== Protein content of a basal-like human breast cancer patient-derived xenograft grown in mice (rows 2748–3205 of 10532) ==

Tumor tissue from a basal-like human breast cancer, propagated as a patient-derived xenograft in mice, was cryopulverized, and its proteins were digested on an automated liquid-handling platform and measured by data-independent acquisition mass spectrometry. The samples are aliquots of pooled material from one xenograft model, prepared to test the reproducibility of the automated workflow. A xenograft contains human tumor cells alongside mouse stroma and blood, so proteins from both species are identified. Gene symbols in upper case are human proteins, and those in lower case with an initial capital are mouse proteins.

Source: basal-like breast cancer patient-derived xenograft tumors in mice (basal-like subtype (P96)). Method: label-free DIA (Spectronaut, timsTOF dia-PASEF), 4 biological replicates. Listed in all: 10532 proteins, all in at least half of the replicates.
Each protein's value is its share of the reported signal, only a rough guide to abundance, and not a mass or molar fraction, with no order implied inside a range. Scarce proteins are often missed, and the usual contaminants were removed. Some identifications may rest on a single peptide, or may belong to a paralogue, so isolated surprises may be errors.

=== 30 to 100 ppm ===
Symbol	Description	Matched species
AAAS	Aladin	Homo sapiens
AAK1	AP2-associated protein kinase 1	Homo sapiens
AAMDC	Mth938 domain-containing protein	Homo sapiens
AARSD1	Alanyl-tRNA editing protein Aarsd1	Homo sapiens
ABCD3	ATP-binding cassette sub-family D member 3	Homo sapiens
ABHD12	Lysophosphatidylserine lipase ABHD12	Homo sapiens
ABLIM1	Actin-binding LIM protein 1	Homo sapiens
ACAD10	Acyl-CoA dehydrogenase family member 10	Homo sapiens
ACADS	Short-chain specific acyl-CoA dehydrogenase, mitochondrial	Homo sapiens
Acat1	Acetyl-CoA acetyltransferase, mitochondrial	Mus musculus
ACBD5	Acyl-CoA-binding domain-containing protein 5	Homo sapiens
ACOT8	Acyl-coenzyme A thioesterase 8	Homo sapiens
ACOT9	Acyl-coenzyme A thioesterase 9, mitochondrial	Homo sapiens
ACSL4	Long-chain-fatty-acid--CoA ligase 4	Homo sapiens
Actn2	Alpha-actinin-2	Mus musculus
ACTR10	Actin-related protein 10	Homo sapiens
AGFG1	Arf-GAP domain and FG repeat-containing protein 1	Homo sapiens
Agt	Angiotensinogen	Mus musculus
AK4	Adenylate kinase 4, mitochondrial	Homo sapiens
ALAD	Delta-aminolevulinic acid dehydratase	Homo sapiens
ALDH1B1	Aldehyde dehydrogenase X, mitochondrial	Homo sapiens
ALDH3A2	Aldehyde dehydrogenase family 3 member A2	Homo sapiens
AMDHD2	N-acetylglucosamine-6-phosphate deacetylase	Homo sapiens
AMPD2	AMP deaminase 2	Homo sapiens
ANAPC7	Anaphase-promoting complex subunit 7	Homo sapiens
ANK3	Ankyrin-3	Homo sapiens
Anp32a	Acidic leucine-rich nuclear phosphoprotein 32 family member A	Mus musculus
Apobec2	C->U-editing enzyme APOBEC-2	Mus musculus
Apoc1	Apolipoprotein C-I	Mus musculus
Apof	Apolipoprotein F	Mus musculus
Aprt	Adenine phosphoribosyltransferase	Mus musculus
ARMC1	Armadillo repeat-containing protein 1	Homo sapiens
ARMC6	Armadillo repeat-containing protein 6	Homo sapiens
ATAD3B	ATPase family AAA domain-containing protein 3B	Homo sapiens
Atg7	Ubiquitin-like modifier-activating enzyme ATG7	Mus musculus
ATP1B3	Sodium/potassium-transporting ATPase subunit beta-3	Homo sapiens
ATP6AP1	V-type proton ATPase subunit S1	Homo sapiens
ATP6AP2	Renin receptor	Homo sapiens
Bcat2	Branched-chain-amino-acid aminotransferase, mitochondrial	Mus musculus
BCR	Breakpoint cluster region protein	Homo sapiens
BDH1	D-beta-hydroxybutyrate dehydrogenase, mitochondrial	Homo sapiens
BIRC6	Dual E2 ubiquitin-conjugating enzyme/E3 ubiquitin-protein ligase BIRC6	Homo sapiens
BMS1	Ribosome biogenesis protein BMS1 homolog	Homo sapiens
BOLA2	BolA-like protein 2	Homo sapiens
BSG	Basigin	Homo sapiens
C1orf122	Uncharacterized protein C1orf122	Homo sapiens
C1qb	Complement C1q subcomponent subunit B	Mus musculus
C1qc	Complement C1q subcomponent subunit C	Mus musculus
C8b	Complement component C8 beta chain	Mus musculus
C9	Complement component C9	Mus musculus
CACNG6	Voltage-dependent calcium channel gamma-6 subunit	Homo sapiens
Cacybp	Calcyclin-binding protein	Mus musculus
CAMSAP3	Calmodulin-regulated spectrin-associated protein 3	Homo sapiens
CARMIL1	F-actin-uncapping protein LRRC16A	Homo sapiens
CBR3	Carbonyl reductase [NADPH] 3	Homo sapiens
CCDC134	Coiled-coil domain-containing protein 134	Homo sapiens
CCDC22	Coiled-coil domain-containing protein 22	Homo sapiens
Cd44	CD44 antigen	Mus musculus
CD47	Leukocyte surface antigen CD47	Homo sapiens
CDC40	Pre-mRNA-processing factor 17	Homo sapiens
CDCA8	Borealin	Homo sapiens
CDIPT	CDP-diacylglycerol--inositol 3-phosphatidyltransferase	Homo sapiens
CDK13	Cyclin-dependent kinase 13	Homo sapiens
CDK5RAP3	CDK5 regulatory subunit-associated protein 3	Homo sapiens
CDKAL1	Threonylcarbamoyladenosine tRNA methylthiotransferase	Homo sapiens
Cdv3	Protein CDV3	Mus musculus
CEBPB	CCAAT/enhancer-binding protein beta	Homo sapiens
CEP170	Centrosomal protein of 170 kDa	Homo sapiens
CEP85	Centrosomal protein of 85 kDa	Homo sapiens
CFAP100	Cilia- and flagella-associated protein 100	Homo sapiens
Cfd	Complement factor D	Mus musculus
CGN	Cingulin	Homo sapiens
CHD1L	Chromodomain-helicase-DNA-binding protein 1-like	Homo sapiens
CHDH	Choline dehydrogenase, mitochondrial	Homo sapiens
CHEK2	Serine/threonine-protein kinase Chk2	Homo sapiens
CHERP	Calcium homeostasis endoplasmic reticulum protein	Homo sapiens
CHMP2A	Charged multivesicular body protein 2a	Homo sapiens
CHMP7	Charged multivesicular body protein 7	Homo sapiens
CHTOP	Chromatin target of PRMT1 protein	Homo sapiens
CISD2	CDGSH iron-sulfur domain-containing protein 2	Homo sapiens
COA3	Cytochrome c oxidase assembly factor 3 homolog, mitochondrial	Homo sapiens
COL6A2	Collagen alpha-2(VI) chain	Homo sapiens
Cpn2	Carboxypeptidase N subunit 2	Mus musculus
CPQ	Carboxypeptidase Q	Homo sapiens
CPSF2	Cleavage and polyadenylation specificity factor subunit 2	Homo sapiens
CRAT	Carnitine O-acetyltransferase	Homo sapiens
CRTC2	CREB-regulated transcription coactivator 2	Homo sapiens
Cryz	Quinone oxidoreductase	Mus musculus
CSF1	Macrophage colony-stimulating factor 1	Homo sapiens
Ctsh	Pro-cathepsin H	Mus musculus
CZIB	CXXC motif containing zinc binding protein	Homo sapiens
DCTN4	Dynactin subunit 4	Homo sapiens
DDX49	Probable ATP-dependent RNA helicase DDX49	Homo sapiens
DDX52	Probable ATP-dependent RNA helicase DDX52	Homo sapiens
DERA	Deoxyribose-phosphate aldolase	Homo sapiens
DFFA	DNA fragmentation factor subunit alpha	Homo sapiens
DHODH	Dihydroorotate dehydrogenase (quinone), mitochondrial	Homo sapiens
DHX38	Pre-mRNA-splicing factor ATP-dependent RNA helicase PRP16	Homo sapiens
DNAJA4	DnaJ homolog subfamily A member 4	Homo sapiens
DPAGT1	UDP-N-acetylglucosamine--dolichyl-phosphate N-acetylglucosaminephosphotransferase	Homo sapiens
DUSP3	Dual specificity protein phosphatase 3	Homo sapiens
Eci2	Enoyl-CoA delta isomerase 2	Mus musculus
ECSIT	Evolutionarily conserved signaling intermediate in Toll pathway, mitochondrial	Homo sapiens
Efhd2	EF-hand domain-containing protein D2	Mus musculus
EGFR	Epidermal growth factor receptor	Homo sapiens
Ehd4	EH domain-containing protein 4	Mus musculus
EHMT1	Histone-lysine N-methyltransferase EHMT1	Homo sapiens
EIF2D	Eukaryotic translation initiation factor 2D	Homo sapiens
EIPR1	EARP and GARP complex-interacting protein 1	Homo sapiens
ELAC2	Zinc phosphodiesterase ELAC protein 2	Homo sapiens
ELOVL1	Very long chain fatty acid elongase 1	Homo sapiens
ELP1	Elongator complex protein 1	Homo sapiens
ELP2	Elongator complex protein 2	Homo sapiens
EMC4	ER membrane protein complex subunit 4	Homo sapiens
EP300	Histone acetyltransferase p300	Homo sapiens
Ephx1	Epoxide hydrolase 1	Mus musculus
EPHX2	Bifunctional epoxide hydrolase 2	Homo sapiens
ETFDH	Electron transfer flavoprotein-ubiquinone oxidoreductase, mitochondrial	Homo sapiens
EXD2	Exonuclease 3'-5' domain-containing protein 2	Homo sapiens
EXOC6B	Exocyst complex component 6B	Homo sapiens
EXOC7	Exocyst complex component 7	Homo sapiens
Fabp5	Fatty acid-binding protein 5	Mus musculus
FAM136A	Protein FAM136A	Homo sapiens
FARP1	FERM, ARHGEF and pleckstrin domain-containing protein 1	Homo sapiens
FBLN1	Fibulin-1	Homo sapiens
Fbxo16	F-box only protein 16	Mus musculus
FBXO22	F-box only protein 22	Homo sapiens
FCSK	L-fucose kinase	Homo sapiens
FERMT2	Fermitin family homolog 2	Homo sapiens
Fermt3	Fermitin family homolog 3	Mus musculus
Fh	Fumarate hydratase, mitochondrial	Mus musculus
FMNL2	Formin-like protein 2	Homo sapiens
FN3K	Fructosamine-3-kinase	Homo sapiens
FNTB	Protein farnesyltransferase subunit beta	Homo sapiens
FRMD8	FERM domain-containing protein 8	Homo sapiens
FTH1	Ferritin heavy chain	Homo sapiens
FUNDC2	FUN14 domain-containing protein 2	Homo sapiens
Galk1	Galactokinase	Mus musculus
GBF1	Golgi-specific brefeldin A-resistance guanine nucleotide exchange factor 1	Homo sapiens
Gfm1	Elongation factor G, mitochondrial	Mus musculus
GGA2	ADP-ribosylation factor-binding protein GGA2	Homo sapiens
GINS1	DNA replication complex GINS protein PSF1	Homo sapiens
Glg1	Golgi apparatus protein 1	Mus musculus
GLIPR2	Golgi-associated plant pathogenesis-related protein 1	Homo sapiens
GOLGA3	Golgin subfamily A member 3	Homo sapiens
GOLGB1	Golgin subfamily B member 1	Homo sapiens
GOLPH3L	Golgi phosphoprotein 3-like	Homo sapiens
GPAA1	GPI-anchor transamidase component GPAA1	Homo sapiens
GPR89A/GPR89B	Golgi pH regulator A	Homo sapiens
GPT2	Alanine aminotransferase 2	Homo sapiens
Gpx4	Phospholipid hydroperoxide glutathione peroxidase GPX4	Mus musculus
Grk2	Beta-adrenergic receptor kinase 1	Mus musculus
GSTM1	Glutathione S-transferase Mu 1	Homo sapiens
Gtf2e1	General transcription factor IIE subunit 1	Mus musculus
GTF3C3	General transcription factor 3C polypeptide 3	Homo sapiens
GTF3C5	General transcription factor 3C polypeptide 5	Homo sapiens
GTPBP1	GTP-binding protein 1	Homo sapiens
GYS1	Glycogen [starch] synthase, muscle	Homo sapiens
H2-K1	H-2 class I histocompatibility antigen, K-D alpha chain	Mus musculus
H6PD	GDH/6PGL endoplasmic bifunctional protein	Homo sapiens
HAX1	HCLS1-associated protein X-1	Homo sapiens
HECTD1	E3 ubiquitin-protein ligase HECTD1	Homo sapiens
Herc4	Probable E3 ubiquitin-protein ligase HERC4	Mus musculus
Hkdc1	Hexokinase HKDC1	Mus musculus
HMGN5	High mobility group nucleosome-binding domain-containing protein 5	Homo sapiens
HNMT	Histamine N-methyltransferase	Homo sapiens
HOOK2	Protein Hook homolog 2	Homo sapiens
Hook3	Protein Hook homolog 3	Mus musculus
HP1BP3	Heterochromatin protein 1-binding protein 3	Homo sapiens
HSD17B8	(3R)-3-hydroxyacyl-CoA dehydrogenase	Homo sapiens
Hspa5	Endoplasmic reticulum chaperone BiP	Mus musculus
HTRA2	Serine protease HTRA2, mitochondrial	Homo sapiens
Hyou1	Hypoxia up-regulated protein 1	Mus musculus
IDH3B	Isocitrate dehydrogenase [NAD] subunit beta, mitochondrial	Homo sapiens
IFT27	Intraflagellar transport protein 27 homolog	Homo sapiens
IGBP1	Immunoglobulin-binding protein 1	Homo sapiens
IMPA2	Inositol monophosphatase 2	Homo sapiens
INF2	Inverted formin-2	Homo sapiens
INTS11	Integrator complex subunit 11	Homo sapiens
Isg15	Ubiquitin-like protein ISG15	Mus musculus
ISY1	Pre-mRNA-splicing factor ISY1 homolog	Homo sapiens
Itga5	Integrin alpha-5	Mus musculus
ITGA6	Integrin alpha-6	Homo sapiens
ITPR3	Inositol 1,4,5-trisphosphate-gated calcium channel ITPR3	Homo sapiens
Ivd	Isovaleryl-CoA dehydrogenase, mitochondrial	Mus musculus
KDM2A	Lysine-specific demethylase 2A	Homo sapiens
KIF13B	Kinesin-like protein KIF13B	Homo sapiens
Kif3b	Kinesin-like protein KIF3B	Mus musculus
KLC4	Kinesin light chain 4	Homo sapiens
KMT2C	Histone-lysine N-methyltransferase 2C	Homo sapiens
KPNA1	Importin subunit alpha-5	Homo sapiens
Kpna2	Importin subunit alpha-1	Mus musculus
Krt8	Keratin, type II cytoskeletal 8	Mus musculus
L2HGDH	L-2-hydroxyglutarate dehydrogenase, mitochondrial	Homo sapiens
L3HYPDH	Trans-3-hydroxy-L-proline dehydratase	Homo sapiens
LACTB	Serine beta-lactamase-like protein LACTB, mitochondrial	Homo sapiens
Lamb1	Laminin subunit beta-1	Mus musculus
LAMB2	Laminin subunit beta-2	Homo sapiens
LGMN	Legumain	Homo sapiens
LIG1	DNA ligase 1	Homo sapiens
Lima1	LIM domain and actin-binding protein 1	Mus musculus
LMF2	Lipase maturation factor 2	Homo sapiens
Lmnb2	Lamin-B2	Mus musculus
LPCAT1	Lysophosphatidylcholine acyltransferase 1	Homo sapiens
Lpp	Lipoma-preferred partner homolog	Mus musculus
LRP1	Prolow-density lipoprotein receptor-related protein 1	Homo sapiens
LRWD1	Leucine-rich repeat and WD repeat-containing protein 1	Homo sapiens
LSG1	Large subunit GTPase 1 homolog	Homo sapiens
LSM14A	Protein LSM14 homolog A	Homo sapiens
LYPLA2	Acyl-protein thioesterase 2	Homo sapiens
LZTFL1	Leucine zipper transcription factor-like protein 1	Homo sapiens
MACROD1	ADP-ribose glycohydrolase MACROD1	Homo sapiens
MAD1L1	Mitotic spindle assembly checkpoint protein MAD1	Homo sapiens
MAIP1	m-AAA protease-interacting protein 1, mitochondrial	Homo sapiens
MANBA	Beta-mannosidase	Homo sapiens
Manf	Mesencephalic astrocyte-derived neurotrophic factor	Mus musculus
MAP2K4	Dual specificity mitogen-activated protein kinase kinase 4	Homo sapiens
MARCKS	Myristoylated alanine-rich C-kinase substrate	Homo sapiens
MBD2	Methyl-CpG-binding domain protein 2	Homo sapiens
MBD3	Methyl-CpG-binding domain protein 3	Homo sapiens
MCAT	Malonyl-CoA-acyl carrier protein transacylase, mitochondrial	Homo sapiens
MCRIP1	Mapk-regulated corepressor-interacting protein 1	Homo sapiens
METTL1	tRNA (guanine-N(7)-)-methyltransferase	Homo sapiens
MFGE8	Lactadherin	Homo sapiens
MFN1	Mitofusin-1	Homo sapiens
Mgll	Monoglyceride lipase	Mus musculus
MGME1	Mitochondrial genome maintenance exonuclease 1	Homo sapiens
MIA2	Melanoma inhibitory activity protein 2	Homo sapiens
MIOS	GATOR2 complex protein MIOS	Homo sapiens
MISP	Mitotic interactor and substrate of PLK1	Homo sapiens
MMAA	Methylmalonic aciduria type A protein, mitochondrial	Homo sapiens
Mmp19	Matrix metalloproteinase-19	Mus musculus
MMS19	MMS19 nucleotide excision repair protein homolog	Homo sapiens
MON2	Protein MON2 homolog	Homo sapiens
MRPL14	Large ribosomal subunit protein uL14m	Homo sapiens
MRPL17	Large ribosomal subunit protein bL17m	Homo sapiens
MRPL28	Large ribosomal subunit protein bL28m	Homo sapiens
MRPL43	Large ribosomal subunit protein mL43	Homo sapiens
MRPS18A	Large ribosomal subunit protein mL66	Homo sapiens
MRPS21	Small ribosomal subunit protein bS21m	Homo sapiens
Mta3	Metastasis-associated protein MTA3	Mus musculus
MTIF2	Translation initiation factor IF-2, mitochondrial	Homo sapiens
MTMR2	Phosphatidylinositol-3,5-bisphosphate 3-phosphatase MTMR2	Homo sapiens
MTX2	Metaxin-2	Homo sapiens
MYG1	MYG1 exonuclease	Homo sapiens
MYO1D	Unconventional myosin-Id	Homo sapiens
MYOF	Myoferlin	Homo sapiens
NADK2	NAD kinase 2, mitochondrial	Homo sapiens
NAGA	Alpha-N-acetylgalactosaminidase	Homo sapiens
NARS2	Asparaginyl-tRNA synthetase	Homo sapiens
NBAS	NBAS subunit of NRZ tethering complex	Homo sapiens
NCAPD2	Condensin complex subunit 1	Homo sapiens
NCDN	Neurochondrin	Homo sapiens
NDC1	Nucleoporin NDC1	Homo sapiens
Ndufaf4	NADH dehydrogenase [ubiquinone] 1 alpha subcomplex assembly factor 4	Mus musculus
NECAP2	Adaptin ear-binding coat-associated protein 2	Homo sapiens
NEK7	Serine/threonine-protein kinase Nek7	Homo sapiens
Nfkb2	Nuclear factor NF-kappa-B p100 subunit	Mus musculus
NIFK	MKI67 FHA domain-interacting nucleolar phosphoprotein	Homo sapiens
Nle1	Notchless protein homolog 1	Mus musculus
Nmt2	Glycylpeptide N-tetradecanoyltransferase 2	Mus musculus
NOB1	RNA-binding protein NOB1	Homo sapiens
NOC2L	Nucleolar complex protein 2 homolog	Homo sapiens
NPC2	NPC intracellular cholesterol transporter 2	Homo sapiens
NPL	N-acetylneuraminate lyase	Homo sapiens
NSUN5	28S rRNA (cytosine-C(5))-methyltransferase	Homo sapiens
NT5C3A	Cytosolic 5'-nucleotidase 3A	Homo sapiens
NUBP1	Cytosolic Fe-S cluster assembly factor NUBP1	Homo sapiens
NUMB	Protein numb homolog	Homo sapiens
NUP85	Nuclear pore complex protein Nup85	Homo sapiens
OGA	Protein O-GlcNAcase	Homo sapiens
OS9	Protein OS-9	Homo sapiens
OSBPL1A	Oxysterol-binding protein-related protein 1	Homo sapiens
OSBPL8	Oxysterol-binding protein-related protein 8	Homo sapiens
Pacs1	Phosphofurin acidic cluster sorting protein 1	Mus musculus
PAK1	Serine/threonine-protein kinase PAK 1	Homo sapiens
PAK4	Serine/threonine-protein kinase PAK 4	Homo sapiens
PALS1	Protein PALS1	Homo sapiens
PALS2	Protein PALS2	Homo sapiens
PAM16	Mitochondrial import inner membrane translocase subunit TIM16	Homo sapiens
PARD3	Partitioning defective 3 homolog	Homo sapiens
PARN	Poly(A)-specific ribonuclease PARN	Homo sapiens
PAXBP1	PAX3- and PAX7-binding protein 1	Homo sapiens
PCYT2	Ethanolamine-phosphate cytidylyltransferase	Homo sapiens
Pdia4	Protein disulfide-isomerase A4	Mus musculus
Pdlim7	PDZ and LIM domain protein 7	Mus musculus
PELO	Protein pelota homolog	Homo sapiens
PES1	Pescadillo homolog	Homo sapiens
PEX19	Peroxisomal biogenesis factor 19	Homo sapiens
PEX6	Peroxisomal ATPase PEX6	Homo sapiens
PFKP	ATP-dependent 6-phosphofructokinase, platelet type	Homo sapiens
Pgd	6-phosphogluconate dehydrogenase, decarboxylating	Mus musculus
PHKG2	Phosphorylase b kinase gamma catalytic chain, liver/testis isoform	Homo sapiens
PKN2	Serine/threonine-protein kinase N2	Homo sapiens
PNPO	Pyridoxine-5'-phosphate oxidase	Homo sapiens
POLD2	DNA polymerase delta subunit 2	Homo sapiens
POLD3	DNA polymerase delta subunit 3	Homo sapiens
POLR1F	DNA-directed RNA polymerase I subunit RPA43	Homo sapiens
POLR3F	DNA-directed RNA polymerase III subunit RPC6	Homo sapiens
POMP	Proteasome maturation protein	Homo sapiens
POP1	Ribonucleases P/MRP protein subunit POP1	Homo sapiens
PPIE	Peptidyl-prolyl cis-trans isomerase E	Homo sapiens
PPM1B	Protein phosphatase 1B	Homo sapiens
Ppp1r12b	Protein phosphatase 1 regulatory subunit 12B	Mus musculus
PPP1R2	Protein phosphatase inhibitor 2	Homo sapiens
PPP2R5E	Serine/threonine-protein phosphatase 2A 56 kDa regulatory subunit epsilon isoform	Homo sapiens
PPP4R3A	Serine/threonine-protein phosphatase 4 regulatory subunit 3A	Homo sapiens
PPP4R3B	Serine/threonine-protein phosphatase 4 regulatory subunit 3B	Homo sapiens
Ppt1	Palmitoyl-protein thioesterase 1	Mus musculus
PPWD1	Peptidylprolyl isomerase domain and WD repeat-containing protein 1	Homo sapiens
Prkcd	Protein kinase C delta type	Mus musculus
Prkcsh	Glucosidase 2 subunit beta	Mus musculus
PRORP	Mitochondrial ribonuclease P catalytic subunit	Homo sapiens
PTBP2	Polypyrimidine tract-binding protein 2	Homo sapiens
PTGR2	Prostaglandin reductase 2	Homo sapiens
PTPN14	Tyrosine-protein phosphatase non-receptor type 14	Homo sapiens
PTPN23	Tyrosine-protein phosphatase non-receptor type 23	Homo sapiens
PTPN6	Tyrosine-protein phosphatase non-receptor type 6	Homo sapiens
PUDP	Pseudouridine-5'-phosphatase	Homo sapiens
PYGO2	Pygopus homolog 2	Homo sapiens
RAB11FIP5	Rab11 family-interacting protein 5	Homo sapiens
RAB3GAP1	Rab3 GTPase-activating protein catalytic subunit	Homo sapiens
RAB4A	Ras-related protein Rab-4A	Homo sapiens
RABGAP1	Rab GTPase-activating protein 1	Homo sapiens
RABIF	Guanine nucleotide exchange factor MSS4	Homo sapiens
RABL3	Rab-like protein 3	Homo sapiens
RALA	Ras-related protein Ral-A	Homo sapiens
RALGAPB	Ral GTPase-activating protein subunit beta	Homo sapiens
RANBP9	Ran-binding protein 9	Homo sapiens
Rbm15	RNA-binding protein 15	Mus musculus
RBM28	RNA-binding protein 28	Homo sapiens
Rbm3	RNA-binding protein 3	Mus musculus
RCOR1	REST corepressor 1	Homo sapiens
RCOR3	REST corepressor 3	Homo sapiens
RDH14	Retinol dehydrogenase 14	Homo sapiens
REL	Proto-oncogene c-Rel	Homo sapiens
RER1	Protein RER1	Homo sapiens
RFC5	Replication factor C subunit 5	Homo sapiens
RIF1	Telomere-associated protein RIF1	Homo sapiens
RIOX1	Ribosomal oxygenase 1	Homo sapiens
RMDN1	Regulator of microtubule dynamics protein 1	Homo sapiens
RNF40	E3 ubiquitin-protein ligase BRE1B	Homo sapiens
Rnh1	Ribonuclease inhibitor	Mus musculus
Rock2	Rho-associated protein kinase 2	Mus musculus
RPAP1	RNA polymerase II-associated protein 1	Homo sapiens
RPAP3	RNA polymerase II-associated protein 3	Homo sapiens
RPL7L1	Ribosomal protein uL30-like	Homo sapiens
Rpl9	Large ribosomal subunit protein uL6	Mus musculus
Rpn1	Dolichyl-diphosphooligosaccharide--protein glycosyltransferase subunit 1	Mus musculus
RRP15	RRP15-like protein	Homo sapiens
RRP7A	Ribosomal RNA-processing protein 7 homolog A	Homo sapiens
RTN4IP1	NAD(P)H oxidoreductase RTN4IP1, mitochondrial	Homo sapiens
RUFY1	RUN and FYVE domain-containing protein 1	Homo sapiens
RUFY3	Protein RUFY3	Homo sapiens
S100a13	Protein S100-A13	Mus musculus
S100a9	Protein S100-A9	Mus musculus
SACM1L	Phosphatidylinositol-3-phosphatase SAC1	Homo sapiens
SAMD1	Sterile alpha motif domain-containing protein 1	Homo sapiens
Samhd1	Deoxynucleoside triphosphate triphosphohydrolase SAMHD1	Mus musculus
SART3	Spliceosome associated factor 3, U4/U6 recycling protein	Homo sapiens
SCAMP1	Secretory carrier-associated membrane protein 1	Homo sapiens
SCO1	Protein SCO1 homolog, mitochondrial	Homo sapiens
SEC24A	Protein transport protein Sec24A	Homo sapiens
SEL1L	Protein sel-1 homolog 1	Homo sapiens
SEPTIN6	Septin-6	Homo sapiens
SEPTIN8	Septin-8	Homo sapiens
Serpina1d	Alpha-1-antitrypsin 1-4	Mus musculus
Setd3	Actin-histidine N-methyltransferase	Mus musculus
SETX	Probable helicase senataxin	Homo sapiens
Sfxn3	Sideroflexin-3	Mus musculus
SH3GL1	Endophilin-A2	Homo sapiens
SIN3A	Paired amphipathic helix protein Sin3a	Homo sapiens
SLC27A3	Long-chain fatty acid transport protein 3	Homo sapiens
SMAP2	Stromal membrane-associated protein 2	Homo sapiens
SMARCAD1	SWI/SNF-related matrix-associated actin-dependent regulator of chromatin subfamily A containing DEAD/H box 1	Homo sapiens
SMARCC2	SWI/SNF complex subunit SMARCC2	Homo sapiens
SMCHD1	Structural maintenance of chromosomes flexible hinge domain-containing protein 1	Homo sapiens
SMYD5	Protein-lysine N-trimethyltransferase SMYD5	Homo sapiens
Sod3	Extracellular superoxide dismutase [Cu-Zn]	Mus musculus
Sorbs3	Vinexin	Mus musculus
SOX10	Transcription factor SOX-10	Homo sapiens
Sptan1	Spectrin alpha chain, non-erythrocytic 1	Mus musculus
Sptbn1	Spectrin beta chain, non-erythrocytic 1	Mus musculus
SPTBN2	Spectrin beta chain, non-erythrocytic 2	Homo sapiens
SPTLC1	Serine palmitoyltransferase 1	Homo sapiens
SQLE	Squalene monooxygenase	Homo sapiens
Sri	Sorcin	Mus musculus
Ssb	Lupus La protein homolog	Mus musculus
STAM	Signal transducing adapter molecule 1	Homo sapiens
STAM2	Signal transducing adapter molecule 2	Homo sapiens
STAP2	Signal-transducing adaptor protein 2	Homo sapiens
STARD10	START domain-containing protein 10	Homo sapiens
STIM1	Stromal interaction molecule 1	Homo sapiens
STX16	Syntaxin-16	Homo sapiens
STXBP2	Syntaxin-binding protein 2	Homo sapiens
SUN1	SUN domain-containing protein 1	Homo sapiens
SUPT6H	Transcription elongation factor SPT6	Homo sapiens
SYNJ2BP	Synaptojanin-2-binding protein	Homo sapiens
TANGO6	Transport and Golgi organization protein 6 homolog	Homo sapiens
TAOK3	Serine/threonine-protein kinase TAO3	Homo sapiens
TBC1D15	TBC1 domain family member 15	Homo sapiens
TBCB	Tubulin-folding cofactor B	Homo sapiens
Tbl1x	F-box-like/WD repeat-containing protein TBL1X	Mus musculus
TFAP2C	Transcription factor AP-2 gamma	Homo sapiens
TGFBI	Transforming growth factor-beta-induced protein ig-h3	Homo sapiens
Thbs4	Thrombospondin-4	Mus musculus
THNSL1	Threonine synthase-like 1	Homo sapiens
THUMPD3	tRNA (guanine(6)-N(2))-methyltransferase THUMP3	Homo sapiens
TIMM10B	Mitochondrial import inner membrane translocase subunit Tim10 B	Homo sapiens
TLE1	Transducin-like enhancer protein 1	Homo sapiens
TM9SF2	Transmembrane 9 superfamily member 2	Homo sapiens
TMED7	Transmembrane emp24 domain-containing protein 7	Homo sapiens
Tollip	Toll-interacting protein	Mus musculus
TOLLIP	Toll-interacting protein	Homo sapiens
TOM1	Target of Myb1 membrane trafficking protein	Homo sapiens
TOMM5	Mitochondrial import receptor subunit TOM5 homolog	Homo sapiens
TOMM6	Mitochondrial import receptor subunit TOM6 homolog	Homo sapiens
TOP2A	DNA topoisomerase 2-alpha	Homo sapiens
TPMT	Thiopurine S-methyltransferase	Homo sapiens
TPRKB	EKC/KEOPS complex subunit TPRKB	Homo sapiens
TRIM47	E3 ubiquitin-protein ligase TRIM47	Homo sapiens
TRIM56	E3 ubiquitin-protein ligase TRIM56	Homo sapiens
Trmt112	Multifunctional methyltransferase subunit TRM112-like protein	Mus musculus
TRRAP	Transformation/transcription domain-associated protein	Homo sapiens
TSC22D4	TSC22 domain family protein 4	Homo sapiens
TTC1	Tetratricopeptide repeat protein 1	Homo sapiens
TTC19	Tetratricopeptide repeat protein 19, mitochondrial	Homo sapiens
TTC39C	Tetratricopeptide repeat protein 39C	Homo sapiens
TTC9C	Tetratricopeptide repeat protein 9C	Homo sapiens
TXNDC9	Thioredoxin domain-containing protein 9	Homo sapiens
TXNRD3	Thioredoxin reductase 3	Homo sapiens
UBA5	Ubiquitin-like modifier-activating enzyme 5	Homo sapiens
UBAC1	Ubiquitin-associated domain-containing protein 1	Homo sapiens
UBAP2	Ubiquitin-associated protein 2	Homo sapiens
UBE3A	Ubiquitin-protein ligase E3A	Homo sapiens
UBE4B	Ubiquitin conjugation factor E4 B	Homo sapiens
Ubqln2	Ubiquilin-2	Mus musculus
UCHL1	Ubiquitin carboxyl-terminal hydrolase isozyme L1	Homo sapiens
UHRF1	E3 ubiquitin-protein ligase UHRF1	Homo sapiens
UPF2	Regulator of nonsense transcripts 2	Homo sapiens
UQCC1	Ubiquinol-cytochrome c reductase complex assembly factor 1	Homo sapiens
Uqcrc2	Cytochrome b-c1 complex subunit 2, mitochondrial	Mus musculus
Utp18	U3 small nucleolar RNA-associated protein 18 homolog	Mus musculus
VAC14	Protein VAC14 homolog	Homo sapiens
VPS33A	Vacuolar protein sorting-associated protein 33A	Homo sapiens
WASF2	Actin-binding protein WASF2	Homo sapiens
WDR33	pre-mRNA 3' end processing protein WDR33	Homo sapiens
WDR4	tRNA (guanine-N(7)-)-methyltransferase non-catalytic subunit WDR4	Homo sapiens
WDR44	WD repeat-containing protein 44	Homo sapiens
WDR46	WD repeat-containing protein 46	Homo sapiens
XPNPEP3	Xaa-Pro aminopeptidase 3	Homo sapiens
YBX2	Y-box-binding protein 2	Homo sapiens
YTHDC1	YTH domain-containing protein 1	Homo sapiens
YTHDF1	YTH domain-containing family protein 1	Homo sapiens
ZC3H4	Zinc finger CCCH domain-containing protein 4	Homo sapiens
ZC3HC1	Zinc finger C3HC-type protein 1	Homo sapiens
ZCCHC8	Zinc finger CCHC domain-containing protein 8	Homo sapiens
ZFYVE21	Zinc finger FYVE domain-containing protein 21	Homo sapiens